# Caenorhabditis elegans CELE_Y76B12C.6, TPR_REGION domain-containing protein

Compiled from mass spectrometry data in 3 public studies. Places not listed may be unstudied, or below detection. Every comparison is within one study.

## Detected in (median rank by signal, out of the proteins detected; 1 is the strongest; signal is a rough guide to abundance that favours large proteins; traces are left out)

whole organism: rank 3700 of 5300 (1 study)
young adult: rank 3700 of 5400 (1 study)

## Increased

whole Caenorhabditis elegans worms; ufd-3 mutant vs wild type: 2.1× (n=3)